PPP1R11 (E3 ubiquitin-protein ligase PPP1R11), Homo sapiens

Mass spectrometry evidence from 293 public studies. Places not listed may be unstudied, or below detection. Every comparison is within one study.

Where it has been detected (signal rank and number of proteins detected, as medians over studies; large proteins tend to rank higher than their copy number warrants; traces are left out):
  germinal vesicle oocytes — no. 860 of 6000 (1 study)
  2-cell embryo — no. 900 of 6100 (1 study)
  BEAS-2B cells — no. 650 of 2600 (1 study)
  sperm — no. 1400 of 5000 (3 studies, 1100 to 5300)
  motor cortex — no. 1100 of 3000 (1 study)
  PEO1 cells — no. 1600 of 6300 (1 study)
  PANC-1 and stellate cell co-culture — no. 970 of 2200 (1 study)
  prefrontal cortex — no. 850 of 1600 (1 study)
  perirhinal cortex — no. 1500 of 4900 (1 study)
  SK-OV-3 cells — no. 1500 of 3900 (1 study)
  ABC-1 cells — no. 1400 of 3300 (1 study)
  CA1 region of hippocampus — no. 1800 of 5300 (1 study)
  jejunal mucosa — no. 2000 of 6400 (1 study)
  blastocyst — no. 1900 of 5800 (1 study)
  jejunal enterocytes — no. 2000 of 6200 (1 study)
  SupT1 cells — no. 1300 of 2300 (1 study)
  dorsolateral prefrontal cortex — no. 1500 of 2800 (1 study)
  intestine — no. 1300 of 2200 (1 study)
  hippocampus — no. 1900 of 4700 (2 studies, 1600 to 2300)
  jejunal enteroids — no. 2300 of 6700 (1 study)
  CD4+ T cells — no. 2100 of 5300 (2 studies, 1800 to 2400)
  SK-MEL-147 cells — no. 2600 of 8000 (1 study)
  entorhinal cortex — no. 2100 of 4800 (1 study)
  frontal cortex — no. 2200 of 5500 (2 studies, 2100 to 2300)
  white matter — no. 1800 of 3600 (1 study)
  Ramos cells — no. 2000 of 4500 (3 studies, 1600 to 2500)
  BLM cells — no. 2700 of 7700 (1 study)
  MD55A3 cells — no. 2700 of 7700 (1 study)
  RERF-LC-KJ cells — no. 1800 of 3300 (1 study)
  monocyte-derived macrophages — no. 2100 of 4600 (2 studies, 2100 to 2200)
  cortical organoids — no. 2200 of 4800 (1 study)
  NCI-H1975 cells — no. 2900 of 7900 (1 study)
  bone marrow stromal stem cells — no. 2000 of 3700 (1 study)
  WM-266-4 cells — no. 1600 of 2500 (1 study)
  AC16 cells — no. 2700 of 6500 (2 studies, 2100 to 3300)
  iPSC-derived cortical neurons — no. 2500 of 5500 (2 studies, 2400 to 2600)
  MDA-MB-468 cells — no. 3600 of 11000 (1 study)
  LPS141 cells — no. 3200 of 8200 (1 study)
  iPSC-derived neurons — no. 2900 of 6800 (2 studies, 1600 to 4100)
  HEK293T cells — no. 2700 of 5800 (13 studies, middle half 2000 to 4100)
  T cells — no. 2500 of 4700 (2 studies, 1600 to 3300)
  monocytes — no. 2200 of 3900 (1 study)
  ovarian tumor — no. 3400 of 8900 (1 study)
  cerebral cortex — no. 2800 of 6100 (2 studies, 2400 to 3200)
  dermal fibroblasts — no. 3100 of 7500 (2 studies, 2000 to 4300)
  LM3 cells — no. 2600 of 5300 (1 study)
  GAMG cells — no. 3100 of 7000 (2 studies, 2500 to 3700)
  esophagus — no. 2900 of 6000 (1 study)
  SK-N-BE(2)-C cells — no. 2500 of 4700 (1 study)
  pancreatic cancer cell lines — no. 2200 of 3500 (1 study)
  MEG-01 cells — no. 3200 of 7300 (2 studies, 2600 to 3800)
  Jurkat cells — no. 3100 of 6800 (9 studies, middle half 2800 to 4300)
  skin fibroblasts — no. 2500 of 4500 (3 studies, 2000 to 3200)
  bone marrow plasma cells — no. 2400 of 3900 (1 study)
  iPSC-derived midbrain dopaminergic neurons — no. 3100 of 6800 (2 studies, 2900 to 3400)
  Panc 10.05 cells — no. 2900 of 5500 (1 study)
  melanoma — no. 2700 of 4800 (1 study)
  microglia — no. 3300 of 7200 (1 study)
  HaCaT cells — no. 3700 of 9000 (2 studies, 3100 to 4400)
  PANC-1 cells — no. 3200 of 6600 (5 studies, 1000 to 4500)
  skin organoid epidermis — no. 3300 of 7100 (1 study)
  tonsil — no. 2800 of 5000 (1 study)
  meibomian gland carcinoma cells — no. 2400 of 3800 (1 study)
  OV81.2 cells — no. 3400 of 7200 (1 study)
  blood outgrowth endothelial cells — no. 3700 of 8300 (1 study)
  22Rv1 cells — no. 2800 of 5000 (2 studies, 2800 to 2900)
  Huh7 cells — no. 3500 of 7700 (4 studies, 2000 to 7500)
  SK-N-SH cells (Homo sapiens with Severe acute respiratory syndrome coronavirus 2) — no. 2800 of 4600 (1 study)
  BT40 cells — no. 2800 of 4600 (1 study)
  synovial fibroblasts — no. 2600 of 4100 (2 studies, 1200 to 4100)
  memory T cells — no. 3100 of 5500 (1 study)
  colon — no. 3200 of 5800 (2 studies, 2600 to 3700)
  BeWo b30 cells — no. 2600 of 4000 (1 study)
  HFFF-TERT fibroblasts — no. 3500 of 7000 (1 study)
  A375 cells — no. 3700 of 8000 (5 studies, 1500 to 6000)
  UT-7 cells — no. 3200 of 5900 (1 study)
  SH-SY5Y cells — no. 3700 of 8000 (6 studies, 2200 to 5800)
  monocyte-derived mature dendritic cells (Homo sapiens with Human alphaherpesvirus 1) — no. 2600 of 3900 (1 study)
  MDA-MB-231 cells — no. 3300 of 6000 (10 studies, middle half 2600 to 4000)
  AMO-1 cells — no. 3000 of 5300 (1 study)
  glioblastoma cells — no. 3900 of 8700 (2 studies, 3500 to 4400)
  lung — no. 4200 of 9800 (2 studies, 3000 to 5400)
  colon goblet cells — no. 3500 of 6800 (1 study)
  liver endothelial cells — no. 3900 of 8400 (1 study)
  colorectal tumor — no. 4200 of 10000 (1 study)
  bladder cancer cell lines — no. 3000 of 4900 (1 study)
  monocyte-derived mature dendritic cells — no. 2700 of 3800 (1 study)
  transplanted colon organoids — no. 3500 of 6700 (1 study)
  HFFF-TERT fibroblasts (Homo sapiens with Vaccinia virus) — no. 3600 of 7200 (1 study)
  Merkel cell carcinoma xenograft tumor (Homo sapiens with Mus musculus) — no. 4500 of 11000 (1 study)
  mesenchymal stem cells — no. 3800 of 7500 (1 study)
  embryonic stem cells — no. 3700 of 7200 (1 study)
  cerebral organoids — no. 3700 of 7300 (2 studies, 3500 to 4000)
  MCF10A cells — no. 4000 of 8400 (2 studies, 3600 to 4500)
  SW1990 cells — no. 3700 of 7000 (1 study)
  NCI-H2030 cells — no. 3500 of 6200 (1 study)
  RKO cells — no. 3800 of 7100 (4 studies, 3100 to 4200)
  DLD-1 cells — no. 4200 of 8900 (3 studies, 3100 to 5700)
  A431 cells — no. 4000 of 7900 (1 study)
  keratinocytes — no. 2900 of 4200 (1 study)
  naive T cells — no. 3300 of 5400 (1 study)
  lung endothelial cells — no. 4200 of 8500 (1 study)
  MCF7 cells — no. 3800 of 7200 (9 studies, middle half 2900 to 4500)
  kidney endothelial cells — no. 4200 of 8500 (1 study)
  OCI-AML2 cells — no. 3600 of 6100 (1 study)
  brain endothelial cells — no. 4200 of 8500 (1 study)
  HT-29 cells — no. 4400 of 9100 (3 studies, 3800 to 5000)
  HBEC3-KT cells — no. 3100 of 4600 (1 study)
  colon cancer cells — no. 3600 of 6100 (1 study)
  HUVEC — no. 4300 of 8500 (3 studies, 4000 to 5300)
  U251 cells — no. 3400 of 5400 (1 study)
  HepG2 cells — no. 4100 of 7800 (8 studies, middle half 3300 to 4700)
  SK-MEL-239 cells — no. 3200 of 4700 (1 study)
  PC-3 cells — no. 3900 of 7000 (2 studies, 3800 to 4000)
  Hs 578T cells — no. 3500 of 5500 (1 study)
  aortic endothelial cells — no. 4400 of 8600 (1 study)
  CD4+CCR6- T cells — no. 3400 of 5000 (1 study)
  OVCAR-3 cells — no. 4500 of 8700 (2 studies, 3700 to 5300)
  SET-2 cells — no. 3700 of 5900 (1 study)
  LS180 cells — no. 5000 of 11000 (1 study)
  SK-MEL-2 cells — no. 3900 of 6600 (1 study)
  AsPC-1 cells — no. 4000 of 6700 (1 study)
  iPSC-derived midbrain progenitor cells — no. 4000 of 6700 (1 study)
  U-87 MG cells — no. 4200 of 7400 (1 study)
  COR-L24 cells — no. 4500 of 8500 (1 study)
  cardiac endothelial cells — no. 4500 of 8400 (1 study)
  BJ-5ta cells — no. 3900 of 6400 (1 study)
  TT cells — no. 4400 of 8100 (1 study)
  SK-MEL-28 cells — no. 5100 of 11000 (1 study)
  foreskin fibroblasts — no. 4200 of 7200 (1 study)
  HFFF-TERT fibroblasts (Homo sapiens with Human betaherpesvirus 5) — no. 4400 of 7800 (1 study)
  primary hepatocytes — no. 3700 of 5400 (2 studies, 3200 to 4100)
  A549-ACE2 cells (Homo sapiens with Severe acute respiratory syndrome coronavirus 2) — no. 3700 of 5400 (2 studies, 3400 to 4000)
  K562 cells — no. 4300 of 7500 (8 studies, middle half 2200 to 5000)
  U2OS cells — no. 4400 of 7600 (7 studies, 2200 to 5900)
  head and neck squamous cell carcinoma tumor — no. 4800 of 9200 (1 study)
  SW620 cells — no. 4300 of 7200 (2 studies, 3700 to 4900)
  trophectoderm-like cells — no. 4700 of 8600 (1 study)
  NCI-H292 cells — no. 3900 of 6000 (1 study)
  pancreatic cancer cells — no. 4000 of 6300 (1 study)
  cancer cell lines — no. 4300 of 7300 (1 study)
  HCCLM3 cells — no. 3900 of 5800 (1 study)
  Ewing sarcoma cells — no. 4300 of 7300 (1 study)
  SNU-423 cells — no. 4100 of 6600 (1 study)
  induced neurons — no. 4400 of 7600 (3 studies, 1900 to 5000)
  A549-ACE2 cells — no. 3700 of 5400 (2 studies, 3500 to 4000)
  bone marrow mesenchymal stromal cells — no. 3900 of 5800 (1 study)
  PSN1 cells — no. 4800 of 8900 (1 study)
  MIA PaCa-2 cells — no. 4300 of 6900 (2 studies, 3100 to 5400)
  RCC4 cells — no. 4100 of 6300 (1 study)
  DKFZ-BT40 cells — no. 3900 of 5600 (1 study)
  HEK293 cells — no. 4400 of 7100 (18 studies, middle half 3800 to 4800)
  MM.1S cells — no. 4400 of 7000 (3 studies, 4300 to 5100)
  neural stem cells — no. 4800 of 8400 (2 studies, 4100 to 5500)
  OV231 cells — no. 4400 of 7200 (1 study)
  HT-1080 cells — no. 4300 of 6600 (2 studies, 3000 to 5500)
  hippocampal graft (Homo sapiens with Mus musculus) — no. 4600 of 7600 (1 study)
  OVCAR-8 cells — no. 4200 of 6300 (2 studies, 4000 to 4400)
  AML cells — no. 4300 of 6600 (1 study)
  mammary xenograft tumor (Homo sapiens with Mus musculus) — no. 4800 of 8100 (1 study)
  RC-K8 cells — no. 4700 of 7800 (1 study)
  induced pluripotent stem cells — no. 5000 of 8800 (4 studies, 3400 to 6200)
  Calu-3 cells (Homo sapiens with Severe acute respiratory syndrome coronavirus 2) — no. 4600 of 7500 (2 studies, 4100 to 5100)
  colon organoids — no. 4600 of 7500 (1 study)
  SW480 cells — no. 4900 of 8500 (3 studies, 3900 to 5200)
  QBI-293 cells — no. 4400 of 7000 (1 study)
  SW1463 cells — no. 4900 of 8600 (1 study)
  Hep3B2.1-7 cells — no. 4300 of 6600 (1 study)
  HCT116 cells — no. 4800 of 8000 (4 studies, 3300 to 7400)
  prostate cancer organoids — no. 4500 of 7100 (1 study)
  K029A cells — no. 4400 of 6600 (1 study)
  leukemic stem/progenitor cells — no. 4800 of 7800 (1 study)
  SNU-C5 cells — no. 4800 of 8000 (1 study)
  A549 cells — no. 4900 of 8000 (8 studies, middle half 3800 to 5100)
  SNU-C5 cells (Homo sapiens with Escherichia coli) — no. 5200 of 9100 (1 study)
  SKOV3-IP1 cells — no. 4300 of 6300 (1 study)
  mobilized peripheral blood CD34+ cells — no. 5000 of 8300 (1 study)
  pericytes (Homo sapiens with Human immunodeficiency virus 1 with Severe acute respiratory syndrome coronavirus 2) — no. 4400 of 6500 (1 study)
  lymphoma cell lines — no. 5300 of 9100 (1 study)
  BT-474 cells — no. 4900 of 8000 (2 studies, 4100 to 5800)
  metastatic pancreatic ductal adenocarcinoma tumor — no. 4600 of 7000 (1 study)
  cultured cancer cells — no. 5100 of 8300 (1 study)
  lentoid bodies — no. 5200 of 8700 (1 study)
  iPSC-derived astrocytes (Homo sapiens with JC polyomavirus) — no. 4900 of 7600 (1 study)
  A549-hACE2 cells (Homo sapiens with Severe acute respiratory syndrome coronavirus 2) — no. 4700 of 6700 (1 study)
  1BR3-hTERT cells — no. 5100 of 7400 (1 study)
  endothelial colony forming cells — no. 5400 of 8300 (1 study)
  NCI-H929 cells — no. 5500 of 8500 (1 study)
  articular chondrocytes — no. 5000 of 7200 (1 study)
  JJN-3 cells — no. 5500 of 8400 (1 study)
  iPSC-derived dopaminergic neurons — no. 5600 of 8800 (1 study)
  D283 Med cells — no. 5900 of 9600 (1 study)
  KBM-7 cells — no. 5300 of 7500 (1 study)
  1321N1 cells — no. 6400 of 11000 (1 study)
  MAST109 cells — no. 5800 of 8700 (1 study)
  IMR-90 cells — no. 5800 of 8500 (1 study)
  OPM-2 cells — no. 5700 of 8100 (1 study)
  Mast97 cells — no. 6000 of 8700 (1 study)
  KCNR cells — no. 6000 of 8700 (1 study)
  iPSC-derived cardiomyocytes — no. 6900 of 11000 (1 study)
  embryoid bodies — no. 6700 of 9500 (1 study)

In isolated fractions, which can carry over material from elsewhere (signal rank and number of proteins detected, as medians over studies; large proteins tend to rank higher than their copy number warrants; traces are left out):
  HEK293F cells, cytosol — no. 840 of 2900 (1 study)
  HEK293F cells, microsomes — no. 930 of 3500 (1 study)
  MDA-MB-231 cells, cytosol — no. 1200 of 4200 (1 study)

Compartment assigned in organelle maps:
  cytosol — U2OS cells, HEK293 cells, SGBS adipocytes, SGBS preadipocytes, iNeurons, A549 cells

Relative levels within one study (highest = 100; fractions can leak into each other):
  haematopoietic and lymphoid cancer cell lines 100, stomach cancer cell lines 51, autonomic ganglia cancer cell lines 51, skin cancer cell lines 46, down to biliary tract cancer cell lines 7
  COR-L24 cells 100, TT cells 86, SU.86.86 cells 21, KYSE-270 cells 7
  Hep3B cells 100, HLF cells 95, HLE cells 94, SNU-387 cells 77, down to HuH-6 cells 25
  Panc 10.05 cells 100, PANC-1 cells 83, SW1990 cells 64, AsPC-1 cells 55, down to MIA PaCa-2 cells 20
  Hep3B cells 100, HLF cells 95, HLE cells 94, SNU-387 cells 77, down to Huh-6 cells 25

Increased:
  gemcitabine (20 nM, 24 h) vs untreated [human A375 melanoma cells]: 1.6× (n=3)
  24 h after induction vs uninduced, both DMSO vehicle [chromatin fraction of human BLaER1 cells]: 2.3× (n=3)
  neoplastic parenchyma vs histologically healthy acinar parenchyma [microdissected parenchymal regions of pancreas from pancreatic ductal adenocarcinoma patients]: 1.9× (n=9)
  invasive carcinoma vs FOXJ1-negative epithelium [laser-microdissected epithelial cells from human fallopian tube lesions and high-grade serous carcinoma]: 1.6× (n=6)
  HSV-1 infection 72 h vs 0 h [human gingival fibroblasts cultured in vitro]: 1.7× (n=3)
  hypoxia (1% O2, 1 week) vs normoxia (21% O2) [human HEK293 wild-type cells]: 1.7× (n=3)
  Inflachromene (5 days) vs untreated [proliferative early-passage human IMR90 lung fibroblasts]: 1.8× (n=3)
  Ngn2-induced neurons (18 days) vs hiPSCs [human hiPSC-derived Ngn2-induced neurons vs human hiPSCs]: 2.3× (n=2)
  day 6 vs day 0 of neuronal differentiation [H9 human embryonic stem cells differentiating into induced neurons by NGN2 induction]: 1.4× (n=2)
  day 10 vs day 0 of neuronal differentiation [H9 human embryonic stem cells differentiating into induced neurons by NGN2 induction]: 1.4× (n=2)
  day 12 vs day 0 of neuronal differentiation [H9 human embryonic stem cells differentiating into induced neurons by NGN2 induction]: 1.7× (n=2)
  day 7 of neuronal induction vs undifferentiated iPSCs [human iPSC-derived cells carrying doxycycline-inducible NGN2, cultured feeder-free]: 2.2× (n=3)
  lesional psoriasis skin vs healthy control skin [laser-microdissected inner epidermis (excluding stratum corneum) of human skin biopsies]: 1.9× (n=8)
  passage 0 vs day 17 of differentiation [human induced pluripotent stem cells differentiated into keratinocytes in culture]: 2.3× (n=5)
  apical-out suspension culture vs Matrigel culture, both in differentiation medium for 6 days [human jejunal enteroids derived from adult stem cells]: 1.7× (n=4)
  differentiation day 3 (72 h) vs proliferating myoblasts (day -1) [immortalized human KM155C25 skeletal muscle satellite cells]: 1.4× (n=3)
  differentiation day 4 (96 h) vs proliferating myoblasts (day -1) [immortalized human KM155C25 skeletal muscle satellite cells]: 1.7× (n=3)
  lymphocyte-rich hepatocellular carcinoma vs adjacent normal tissue [formalin-fixed paraffin-embedded liver tissue from patients with hepatocellular carcinoma]: 1.6× (n=13)
  FGF2 (24 h) vs control [human MCF-7 breast cancer cells]: 1.7× (n=3)
  FGF4 (24 h) vs control [human MCF-7 breast cancer cells]: 1.6× (n=3)
  long-term estrogen-deprived (LTED) vs parental, both serum-starved and unstimulated [human MCF7 breast cancer cells]: 2.3× (n=3)
  long-term estrogen-deprived (LTED) cells in their own estrogen-free medium vs parental cells in normal medium [human MCF7 breast cancer cells]: 1.7× (n=3)
  M1 polarization (LPS + IFN-gamma) vs M2 polarization (IL-4 + IL-13) [in vitro polarized macrophages derived from blood monocytes of healthy donors]: 2.1× (n=3)
  Zika virus Pf13 (48 h) vs mock-infected [human primary myoblasts from quadriceps muscle]: quantified only in Pf13 48 h (n=3)
  JWJ-01-306 (5 days) vs DMSO [human pancreatic ductal adenocarcinoma cells]: 1.6× (n=3)
  differentiated vs undifferentiated, wild type [human SH-SY5Y neuroblastoma cells]: 1.5× (n=3)
  differentiation for 10 days vs undifferentiated, wild type [human SH-SY5Y neuroblastoma cells]: 1.6× (n=3)
  1 nM R1881 for 28 h vs DMSO [human VCaP prostate cancer cells after 2 days in hormone-deprived medium]: 1.5× (n=3)

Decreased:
  22Rv1 prostate cancer cells vs benign RWPE-1 cells, both in MEM [human 22Rv1 prostate cancer cells vs human RWPE-1 benign prostate epithelial cells]: 1.9× (n=3)
  osteogenic induction for 14 days vs growth medium (day 0), mock control cells [human ASC/TERT1 adipose-derived mesenchymal stem cells carrying an empty vector]: 1.9× (n=3)
  EBV infection (4 days) vs uninfected [primary B cells isolated from human peripheral blood and cultured]: 1.5× (n=3)
  EBV infection (7 days) vs uninfected [primary B cells isolated from human peripheral blood and cultured]: 1.5× (n=3)
  EBV infection (14 days) vs uninfected [primary B cells isolated from human peripheral blood and cultured]: 1.4× (n=3)
  CB039 (24 h) vs DMSO [human HCT-116 colon cancer cells]: 1.6× (n=4)
  MG132 vs DMSO in complete medium [human HEK293T cells]: 1.6× (n=4)
  MG132 vs DMSO in cysteine-free medium [human HEK293T cells]: 1.7× (n=4)
  MG132 (from 2 h after infection) vs no MG132, in vaccinia virus infection at 12 h [human HFFF-TERT fibroblasts]: 1.4× (n=3)
  Torin2 (24 h) vs DMSO [human HMC3 microglial cells]: 1.6× (n=3)
  iPSC 201B7 vs parental dermal fibroblasts [human induced pluripotent stem cells 201B7 vs human dermal fibroblasts HDF1388 in culture]: 2.2× (n=3)
  day 11 of differentiation vs day 0 iPSCs [human Ff-I01 iPSCs differentiated into hepatocyte-like cells in 2D culture]: 1.5× (n=3)
  day 13 of differentiation vs day 0 iPSCs [human Ff-I01 iPSCs differentiated into hepatocyte-like cells in 2D culture]: 2× (n=3)
  day 17 of differentiation vs day 0 iPSCs [human Ff-I01 iPSCs differentiated into hepatocyte-like cells in 2D culture]: 2.7× (n=2)
  chronic BRAF-inhibitor resistant vs parental, both DMSO-treated [human K029A melanoma cells]: 1.5× (n=3)
  palbociclib (7 days) vs DMSO, in serum-containing medium [human MDA-MB-231 breast cancer cells]: 1.4× (n=2)
  doxycycline-induced EWSR1-FLI1 knockdown vs untreated [human MHH-ES-1 Ewing sarcoma cells with doxycycline-inducible EWSR1-FLI1 shRNA]: 2.4× (n=3)
  E14 (1 µM, 18 h) vs DMSO [human MM.1S multiple myeloma cells]: 1.8× (n=4)
  FB23-2 (8 µM, 24 h) vs DMSO [patient-derived SU-DIPGXIII diffuse midline glioma cells]: quantified only in DMSO control (n=3)
  MVA infection with cytosine arabinoside (12 h) vs mock-infected (12 h) [PMA-differentiated human THP-1 macrophages]: 1.4× (n=2)
  DYRK1A knockdown (doxycycline 72 h) vs same cells without doxycycline [human U251 glioblastoma cells carrying doxycycline-inducible shRNA]: 1.7× (n=3)

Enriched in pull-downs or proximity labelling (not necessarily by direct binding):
  anti-PP1 pull-down vs control IgG, mock-infected, 4 h [co-immunoprecipitates from human foreskin fibroblasts (HFF)]: quantified only in PP1 mock 4 h (n=3)
  anti-PP1 pull-down vs control IgG, mock-infected, 96 h [co-immunoprecipitates from human foreskin fibroblasts (HFF)]: quantified only in PP1 mock 96 h (n=3)
  PP1alpha pull-down vs GFP alone [Strep-Tactin pull-downs from human HEK293 Flp-In T-REx cells stably expressing Strep-HA tagged bait proteins]: 350× (n=3)
  PPP1CA-FLAG pull-down (non-targeting siRNA) vs empty FLAG vector [anti-FLAG pull-downs from human HEK293T cells]: quantified only in PPP1CA siCTRL (n=3)
  PPP1CA-FLAG pull-down (URI1 siRNA) vs empty FLAG vector [anti-FLAG pull-downs from human HEK293T cells]: quantified only in PPP1CA siURI1 (n=3)
  GFP-PP1-NIPP1 pull-down vs GFP alone [anti-GFP pull-downs from human HEK293T cells]: quantified only in GFP-PP1-NIPP1 (n=3)
  Menin-GFP pull-down vs control agarose beads, VTP-50469 treated cells [nuclear extract pull-downs from human MV4-11 cells expressing doxycycline-induced Menin-GFP]: quantified only in VTP Menin-GFP (n=3)

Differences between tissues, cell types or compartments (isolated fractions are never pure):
  nucleus vs cytosol, resting cells [Homo sapiens CD4+ T cells]: 3.3× lower (n=3)
  membrane/organelle fraction vs cytosol, resting cells [Homo sapiens CD4+ T cells]: 2.6× lower (n=3)
  ductal organoids vs exocrine tissue [Homo sapiens]: quantified only in Exocrine tissue (n=2)
  RKO cells vs iPSCs [Homo sapiens]: 2.4× higher (n=3)

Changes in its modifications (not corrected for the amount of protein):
  S58 phosphorylation (O60927): 2 µM rosiglitazone vs solvent control [differentiated human SGBS adipocytes at day 12]: 2.6× lower (n=4)
  S58 phosphorylation (O60927): differentiated adipocytes (solvent) vs preadipocytes [differentiated human SGBS adipocytes at day 12 vs human SGBS preadipocytes]: quantified only in solvent (n=4)
  S73 and/or T75 and/or S77 phosphorylation (O60927): vvDD-IL2 vaccinia virus infection vs mock [human PANC-1 pancreatic carcinoma cells]: 1.3× lower (n=4)
  S74 phosphorylation (O60927): vvDD-IL2 vaccinia virus infection vs mock [human PANC-1 pancreatic carcinoma cells]: 1.3× lower (n=4)
  S77 phosphorylation (O60927): FGF4 (1 h) vs untreated [human MCF-7 breast cancer cells]: 3.4× lower (n=3)
  T102 phosphorylation (O60927): SCF (30 min) vs untreated [human skin-derived mast cells cultured from skin]: quantified only in SCF 30 min (n=3)
  T102 phosphorylation (O60927): SCF (30 min) vs untreated [human skin-derived mast cells cultured from foreskin tissue]: quantified only in SCF 30 min (n=3)
  T108 phosphorylation (O60927): 10% serum (10 min) vs untreated [human DLD-1 cells]: 67× lower (n=4)
  T108 phosphorylation (O60927): 10% serum (10 min) vs untreated [human MIA PaCa-2 cells]: 31× higher (n=4)
  T109 phosphorylation (O60927): 10% serum (10 min) vs untreated [human cardiac myocytes (HCM) in culture]: 1.9× higher (n=4)
  T109 phosphorylation (O60927): LB-100 (4 µM, 12 h) vs untreated [human SW-480 colorectal adenocarcinoma cells]: 3.2× higher (n=4)